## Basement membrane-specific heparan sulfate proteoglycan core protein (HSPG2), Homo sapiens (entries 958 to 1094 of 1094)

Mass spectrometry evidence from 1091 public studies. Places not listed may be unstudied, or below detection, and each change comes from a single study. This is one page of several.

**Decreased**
  serum starvation (0.01% FBS, 1 day) vs complete medium, in proliferative early-passage human IMR90 lung fibroblasts: 3.9× (n=3)
  hydrogen peroxide (2 h, lysed 24 h later) vs untreated, in proliferative early-passage human IMR90 lung fibroblasts: 1.6× (n=3)
  8 uM Bortezomib (4 h) vs untreated, senescent cells, in human IMR90 lung fibroblasts: 3.3× (n=4)
  day 14 of neuronal induction vs undifferentiated iPSCs, in human iPSC-derived cells carrying doxycycline-inducible NGN2, cultured feeder-free: 1.6× (n=3)
  iPSC 201B7 vs parental dermal fibroblasts, in human induced pluripotent stem cells 201B7 vs human dermal fibroblasts HDF1388 in culture: 24× (n=3)
  aneurysm tissue without thrombus vs control aorta, in infrarenal abdominal aorta tissue from human adults: 3.2× (n=5)
  passage 0 vs day 17 of differentiation, in human induced pluripotent stem cells differentiated into keratinocytes in culture: 2.4× (n=5)
  1000 nM PTN vs untreated, in human iPSC-derived microglia-like cells: 1.7× (n=4)
  day 7 of neuronal differentiation vs undifferentiated iPSCs, in human KOLF2.1J iPSCs differentiated into neurons in culture: 12× (n=5)
  day 10 of neuronal differentiation vs undifferentiated iPSCs, in human KOLF2.1J iPSCs differentiated into neurons in culture: 19× (n=5)
  day 14 of neuronal differentiation vs undifferentiated iPSCs, in human KOLF2.1J iPSCs differentiated into neurons in culture: 24× (n=5)
  day 21 of neuronal differentiation vs undifferentiated iPSCs, in human KOLF2.1J iPSCs differentiated into neurons in culture: 23× (n=5)
  day 28 of neuronal differentiation vs undifferentiated iPSCs, in human KOLF2.1J iPSCs differentiated into neurons in culture: 24× (n=5)
  erdafitinib-resistant vs parental, in human JMSU1 bladder cancer cells: 2.7× (n=3)
  pitavastatin plus GGPP vs pitavastatin alone, in BRAF-inhibitor resistant cells, in human K029A melanoma cells: 2.2× (n=3)
  chromophobe renal cell carcinoma tumour vs adjacent healthy kidney tissue, in adjacent non-tumour kidney tissue from patients with chromophobe renal cell carcinoma: 2× (n=10)
  TGF-β1 (48 h) vs untreated, in culture medium of human kidney PDGFRβ+ mesenchymal cells: 1.5× (n=3)
  TGF-β1 (72 h) vs untreated, in culture medium of human kidney PDGFRβ+ mesenchymal cells: 1.3× (n=3)
  TGF-β1 (96 h) vs untreated, in culture medium of human kidney PDGFRβ+ mesenchymal cells: 1.7× (n=3)
  differentiation day 1 (24 h) vs proliferating myoblasts (day -1), in immortalized human KM155C25 skeletal muscle satellite cells: 1.4× (n=3)
  hepatocellular carcinoma vs intrahepatic cholangiocarcinoma on normal liver, in fresh-frozen tumour tissue from patients with liver or bile duct cancers: 3× (n=6)
  lung adenocarcinoma vs matched adjacent normal lung, in surgically resected lung tissue from lung adenocarcinoma patients: 1.5× (n=22)
  lung tumor vs normal tumor-adjacent tissue, in lung tissue of non-small cell lung cancer patients: 1.7× (n=25)
  TGF-β1 vs untreated, in conditioned medium of human LX-2 hepatic stellate cell line: 1.8× (n=4)
  classical Hodgkin lymphoma cells vs small lymphocytic lymphoma cells, in laser-microdissected cells from FFPE lymph node tissue of a patient with composite lymphoma: 2.6× (n=4, technical repeats)
  doxycycline-induced expanded PABPN1 (Ala16) vs vehicle, in soluble nuclear fraction of human MB135 myoblasts with inducible PABPN1 Ala16: 1.6× (n=3)
  IFNγ (250 U/ml, 48 h) vs untreated, in human MD55A3 melanoma cells: 7.9× (n=2)
  TR-57 (150 nM, 48 h) vs DMSO vehicle, in human MDA-MB-231 triple-negative breast cancer cells: 2.2× (n=11)
  formalin-fixed paraffin-embedded vs fresh frozen preservation, in WHO grade I meningioma tumour tissue from patients: 2.5× (n=8)
  100 nM crenolanib vs DMSO control, in extracellular vesicles secreted by human MOLM-14 acute myeloid leukemia cells: 2× (n=3)
  10 nM crenolanib plus 50 nM HPI-1 vs DMSO control, in extracellular vesicles secreted by human MOLM-14 acute myeloid leukemia cells: 1.9× (n=3)
  baicalein vs control, both stimulated with TGF-β1, in human MRC-5 lung fibroblast cells: 2.1× (n=3)
  IFN-γ (24 h) vs no IFN-γ, both with negative control siRNA, in human NCI-H1944 lung adenocarcinoma cells: 1.3× (n=3)
  IFN-γ (24 h) vs no IFN-γ, both with PTP4A1 siRNA, in human NCI-H1944 lung adenocarcinoma cells: 1.5× (n=3)
  IFN-γ (48 h) vs no IFN-γ, both with PTP4A1 siRNA, in human NCI-H1944 lung adenocarcinoma cells: 1.4× (n=3)
  BCL2 inhibitor (72 h) vs DMSO, in human high-grade serous ovarian cancer cells: 1.7× (n=3)
  5 uM brequinar (7 days) vs DMSO, in human PaTu-8902 pancreatic cancer cells: 2× (n=3)
  5 uM brequinar (24 h) vs DMSO, in human PaTu-8988T pancreatic cancer cells: 1.4× (n=3)
  compound T (48 h) vs DMSO, in human PC3 cells: 2.3× (n=3)
  castration-resistant VCaP-CR vs hormone-naive VCaP tumours, in orthotopic tumours from human VCaP prostate cancer cells grown in the prostate of male nude mice: 5.2× (n=3)
  12 h after enzymatic dissociation vs undissociated monolayer, in human induced pluripotent stem cell-derived retinal pigment epithelium monolayers: 2.5× (n=3)
  48 h after enzymatic dissociation vs undissociated monolayer, in human induced pluripotent stem cell-derived retinal pigment epithelium monolayers: 1.9× (n=3)
  10 µM TBBPA vs DMSO (4 days), in in vitro differentiated human SGBS adipocytes: 2.1× (n=4)
  10 µM TBBPS vs DMSO (4 days), in in vitro differentiated human SGBS adipocytes: 1.7× (n=4)
  10 µM TCBPA vs DMSO (4 days), in in vitro differentiated human SGBS adipocytes: 1.9× (n=4)
  10 µM TBBPA vs DMSO (8 days), in in vitro differentiated human SGBS adipocytes: 3.3× (n=4); this study has 2 more such comparisons
  psoriatic lesional skin vs healthy skin, in skin biopsies of human volunteers and psoriasis patients: 2.2× (n=5)
  lesional vs normally looking skin of psoriasis patients, in skin biopsies of human volunteers and psoriasis patients: 2.1× (n=5)
  periprosthetic joint infection vs non-infectious arthroplasty failure, in sonicate fluid from arthroplasty components removed at revision surgery from people: 8.2× (n=24)
  MZ1-resistant vs parental, in human SUM159 breast cancer cells: 5.7× (n=4)
  Sjögren's syndrome dry eye vs healthy subjects, in tear fluid collected on Schirmer strips from human adults: 19× (n=6)
  TNF plus cycloheximide (24 h) vs before treatment, in culture supernatant of human THP-1 cells: 2.7× (n=4)
  MVA infection (12 h) vs mock-infected (12 h), in PMA-differentiated human THP-1 macrophages: 1.6× (n=2)
  temozolomide for 3 days vs untreated, in human U251 glioblastoma cells under continuous temozolomide treatment: 1.6× (n=5)
  temozolomide for 6 days vs untreated, in human U251 glioblastoma cells under continuous temozolomide treatment: 2× (n=5)
  temozolomide for 10 days vs untreated, in human U251 glioblastoma cells under continuous temozolomide treatment: 2× (n=5)
  temozolomide for 13 days vs untreated, in human U251 glioblastoma cells under continuous temozolomide treatment: 1.6× (n=5)
  temozolomide for 21 days vs untreated, in human U251 glioblastoma cells under continuous temozolomide treatment: 2× (n=5)
  CPSF6 knockdown vs non-silencing control, both at 37 °C, in human U-2 OS osteosarcoma cells: 3.5× (n=4)
  CPSF6 knockdown vs non-silencing control, both at 32 °C, in human U-2 OS osteosarcoma cells: 4× (n=4)
  CPSF6 knockdown vs non-silencing control, both at 39 °C, in human U-2 OS osteosarcoma cells: 2.5× (n=4)
  32 °C vs 37 °C in non-silencing control cells, in human U-2 OS osteosarcoma cells: 2.5× (n=4); this study has 2 more such comparisons
  0.5 mM glyoxal (48 h) vs untreated, in primary human umbilical vein endothelial cells (HUVEC): 1.7× (n=4)
  1 mM glyoxal (48 h) vs untreated, in primary human umbilical vein endothelial cells (HUVEC): 3.1× (n=4)
  1 mM glyoxal (48 h) vs untreated, in primary human umbilical vein endothelial cells (HUVEC) cultured in vitro: 3.5× (n=4)
  fibroid vs myometrium, in uterine fibroid tissue from women undergoing surgery vs uterine myometrium tissue from women undergoing surgery for uterine fibroids: 1.4× (n=39)
  1 nM R1881 for 28 h vs DMSO, in human VCaP prostate cancer cells after 2 days in hormone-deprived medium: 1.6× (n=3)
  osteoblastic vs osteolytic prostate cancer bone metastasis, in decalcified lumbar vertebral cancellous bone from human cadavers: 1.6× (n=14)

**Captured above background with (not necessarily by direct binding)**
  AHA-labeled newly synthesized protein enrichment vs methionine-only negative control, both untreated, in newly synthesized proteins enriched by click chemistry from culture medium of human A375 melanoma cells: 13× (n=4)
  extracellular vesicles vs conditioned medium, in extracellular vesicles from primary human adipose-derived stem/stromal cells cultured in serum-free medium vs conditioned medium of primary human adipose-derived stem/stromal cells cultured in serum-free medium: 3.3× (n=3)
  StcE E447D pull-down vs unenriched lysate, in StcE E447D mucin pull-downs from human Capan-2 pancreatic cancer cell lysate vs human Capan-2 pancreatic cancer cell lysate: 180× (n=3)
  guanidine-extracted ECM-enriched fraction vs tissue lysis buffer soluble fraction, in engineered vascular tissues (fibrin-based 3D hydrogels) from primary human aortic smooth muscle cells, deglycosylated: 7.5× (n=7)
  StcE E447D pull-down vs unenriched lysate, in StcE E447D mucin pull-downs from human K562 leukemia cell lysate vs human K562 leukemia cell lysate: 800× (n=3)
  TLR7 probe vs IgG control, in streptavidin pull-downs of cell-surface proximity-labelled human MEL562 melanoma cells: 8.8× (n=3)
  IFNAR1-TurboID vs Lyn11-GFP-TurboID, no IFN-α2, in streptavidin pull-downs of biotinylated proteins from human MRC-5/hTERT lung fibroblasts expressing TurboID fusions: 4.5× (n=2)
  IFNAR1-TurboID vs Lyn11-GFP-TurboID, both with IFN-α2 for 20 min, in streptavidin pull-downs of biotinylated proteins from human MRC-5/hTERT lung fibroblasts expressing TurboID fusions: 3.5× (n=3)
  IFNAR1-TurboID vs Lyn11-GFP-TurboID, both with IFN-α2 for 60 min, in streptavidin pull-downs of biotinylated proteins from human MRC-5/hTERT lung fibroblasts expressing TurboID fusions: 4× (n=3)
  Ac4GalNAz-labelled pull-down vs vehicle (DMSO) pull-down, in streptavidin pull-downs of newly synthesized extracellular matrix proteins from human NCI-H358 lung carcinoma cells grown in decellularized rat lung scaffolds: 2.4× (n=3)
  Ac4GalNAz-labelled pull-down vs vehicle (DMSO) pull-down, in streptavidin pull-downs of newly synthesized extracellular matrix proteins from human NCI-H358 lung carcinoma cell tumoroids: 3× (n=4)
  StcE E447D pull-down vs unenriched lysate, in StcE E447D mucin pull-downs from human OVCAR-3 ovarian cancer cell lysate vs human OVCAR-3 ovarian cancer cell lysate: 420× (n=3)
  StcE E447D pull-down vs unenriched lysate, in StcE E447D mucin pull-downs from human SK-BR-3 breast cancer cell lysate vs human SK-BR-3 breast cancer cell lysate: 3700× (n=3)

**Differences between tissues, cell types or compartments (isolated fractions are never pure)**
  late vs early endosomes, infected without amphotericin B, in Homo sapiens A549 cells: 1.7× lower (n=3)
  interfascicular matrix vs fascicles, middle-aged Achilles tendon, in Homo sapiens Achilles tendon: quantified only in AT IFM middle-aged (n=5)
  interfascicular matrix vs fascicles, old Achilles tendon, in Homo sapiens Achilles tendon: quantified only in AT IFM old (n=4)
  adipocyte-fraction EVs vs stromal vascular fraction EVs, in Homo sapiens extracellular vesicles: 7× higher (n=11)
  primary adipocytes vs stromal vascular fraction, in Homo sapiens: 2.9× higher (n=7)
  interfascicular matrix vs fascicles, middle-aged anterior tibialis tendon, in Homo sapiens anterior tibialis tendon: quantified only in ATT IFM middle-aged (n=4)
  interfascicular matrix vs fascicles, old anterior tibialis tendon, in Homo sapiens anterior tibialis tendon: quantified only in ATT IFM old (n=5)
  heparin cation exchange peak vs protein extract, in guanidine-HCl extracts of thoracic aortic aneurysm tissue from patients: 3× lower (n=4)
  EV-rich SEC fraction vs bulk protein SEC fraction, in Homo sapiens ascites: 12× higher (n=12)
  density fraction 4 (endo-lysosomal-enriched EVs) vs fraction 1 (plasma membrane-enriched EVs), in extracellular vesicles isolated by density gradient from postmortem brain tissue of individuals with Alzheimer's disease: 3× lower (n=8)
  CAF secretome vs colorectal cancer cell secretome, in Homo sapiens culture medium: 1.4× higher (n=9)
  cancer-associated fibroblasts vs cancer cell lines, in Homo sapiens: 11× higher (n=3)
  P1 subpopulation vs unfractionated bulk sEVs, in Homo sapiens cardiac progenitor cells extracellular vesicles: 17× lower (n=4)
  P2 subpopulation vs unfractionated bulk sEVs, in Homo sapiens cardiac progenitor cells extracellular vesicles: 2.9× higher (n=4)
  P1 vs P2 subpopulation, in small extracellular vesicles from human cardiac progenitor cell cultures, SEC-separated: 45× lower (n=4)
  P3 vs P2 subpopulation, in small extracellular vesicles from human cardiac progenitor cell cultures, SEC-separated: 2.9× lower (n=4)
  isolated cerebral vessels vs bulk cortical tissue, in cortical brain tissue of healthy adult humans: 13× higher (n=4)
  extracellular vesicles vs input CSF, in Homo sapiens cerebrospinal fluid: 2.2× higher (n=2, technical repeats)
  exomeres vs extracellular vesicle pellet, 3D culture, in conditioned medium of human DiFi colorectal cancer cells: 3.2× higher (n=3)
  heavy EVs vs small EVs, in conditioned medium of human DiFi colorectal cancer cells grown in a 3D hollow-fiber bioreactor: 140× higher (n=4)
  non-vesicular fraction vs small EVs, in conditioned medium of human DiFi colorectal cancer cells grown in a 3D hollow-fiber bioreactor: 92× higher (n=4)
  FOXJ1-positive vs FOXJ1-negative epithelium, in laser-microdissected epithelial cells from human fallopian tube lesions and high-grade serous carcinoma: 2.1× lower (n=25)
  fibroblasts vs embryonic stem cells, in Homo sapiens: 6.3× higher (n=3)
  fibroblastic focus vs adjacent alveoli, in Homo sapiens: 2.5× higher (n=6)
  fibroblastic foci vs IPF alveoli, in laser-capture microdissected formalin-fixed lung tissue from humans: 2.2× higher (n=12)
  fibroblasts vs iPSCs, in Homo sapiens: 7.7× higher (n=3)
  foreskin fibroblasts vs H9 embryonic stem cells, in Homo sapiens: 2.2× higher (n=3)
  foreskin fibroblasts vs HS980 embryonic stem cells, in Homo sapiens: 2.5× higher (n=3)
  nuclear vs cytoplasmic fraction, mock-infected, in Homo sapiens foreskin fibroblasts: 2.5× higher (n=3)
  tumor cell regions vs cancer-associated fibroblast regions, in Homo sapiens: 13× lower (n=3)
  HBMEC/ciB vs hCMEC/D3 plasma membrane, in Homo sapiens plasma membrane: 1.9× higher (n=3)
  plasma membrane vs crude membrane in hCMEC/D3 cells, in Homo sapiens hCMEC/D3 cells: 1.5× higher (n=3)
  immortalized HCMEC/D3 cells vs primary HBMVEC, in Homo sapiens: 13× lower (n=3)
  hepatic stellate cells vs hepatocytes, in Homo sapiens: 7.5× higher (n=3)
  HT-29 cells vs iPSCs, in Homo sapiens: 3× higher (n=3)
  HUVECs vs iPSCs, in Homo sapiens: 6.5× higher (n=3)
  KURAMOCHI vs OVSAHO cells, in Homo sapiens: 2× higher (n=6)
  KURAMOCHI vs NIHOVCAR3 cells, in Homo sapiens: 5.2× higher (n=6)
  KURAMOCHI vs CAOV3 cells, in Homo sapiens: 5.1× higher (n=6)
  liver sinusoidal endothelial cells vs hepatocytes, in Homo sapiens: 15× higher (n=3)
  blood vessels vs alveoli, in laser-microdissected formalin-fixed paraffin-embedded lung sections from people with idiopathic pulmonary fibrosis: 6.3× higher (n=3)
  MoVes vs small EVs, in extracellular vesicles from human MDA-MB-231 breast cancer cells: 41× lower (n=3)
  extracellular vesicle fraction vs soluble factor fraction, in serum-free conditioned medium of human MRC5 lung fibroblasts: 12× higher (n=5)
  nucleus vs whole cell input, in human neural stem cells: 5× higher (n=4)
  nucleus vs cytosol, in human neural stem cells: 5.2× higher (n=4)
  stroma vs tumor epithelium, in Homo sapiens: 7.9× higher (n=15)
  RKO cells vs iPSCs, in Homo sapiens: 3.6× lower (n=3)
  skull vs pelvis, in Homo sapiens: 1.8× higher (n=15)
  skull vs vertebra, in Homo sapiens: 2.1× higher (n=15)
  tumor cell compartment vs stroma compartment, primary tumor, in Homo sapiens: 85× lower (n=12)
  extracellular vesicles vs whole cell lysate, in Homo sapiens trophectoderm stem cells: 15× higher (n=6)
  whole adipose tissue vs stromal vascular fraction, in Homo sapiens: 46× higher (n=7)

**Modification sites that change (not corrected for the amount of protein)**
  S105 phosphorylation (P98160): 2 µM rosiglitazone vs solvent control, in differentiated human SGBS adipocytes at day 12: 6.4× lower (n=4)
  S2402 phosphorylation (P98160): 10% serum (10 min) vs untreated, in human cardiac myocytes (HCM) in culture: 35× lower (n=4)
  S2402 phosphorylation (P98160): differentiated adipocytes (solvent) vs preadipocytes, in differentiated human SGBS adipocytes at day 12 vs human SGBS preadipocytes: quantified only in preadipocytes (n=4)
  S2986 phosphorylation (P98160): 10% serum (10 min) vs untreated, in human cardiac myocytes (HCM) in culture: 2.5× lower (n=4)